Cytosolic protein (SAUSA300_0420) in Staphylococcus aureus

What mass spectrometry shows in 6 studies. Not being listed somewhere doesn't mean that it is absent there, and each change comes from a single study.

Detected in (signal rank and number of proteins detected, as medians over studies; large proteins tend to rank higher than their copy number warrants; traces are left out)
- cultured cells: rank 860 of 1500 (5 studies, 820 to 1300)

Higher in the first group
- 6 h vs 3 h of growth, in secreted proteins from Staphylococcus aureus USA300 LAC cultures grown in TSB: 3x (n=4)
- cefazolin (16 µg/mL) vs untreated, in Staphylococcus aureus USA300 JE2 cultures in BHI broth: 4x (n=3)

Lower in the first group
- 500 µM 2,2-dipyridyl (6 h) vs untreated, in Staphylococcus aureus USA300 LAC wild-type cells grown in TSB: 4.7x (n=3)
- 6 µM L15 (5 h) vs DMSO, in Staphylococcus aureus USA300 Lac (JE2) cells: 1.6x (n=4)
- 16 h vs 3 h of growth, in cells of Staphylococcus aureus USA300 LAC grown in TSB: 2x (n=4)
- growth on bovine serum vs growth on BHI, in Staphylococcus aureus JE2 (MRSA) cultures grown on agar: quantified only in BHI (n=5)
- growth in milk vs growth on BHI, in Staphylococcus aureus JE2 (MRSA) cultures grown on agar: 5x (n=5)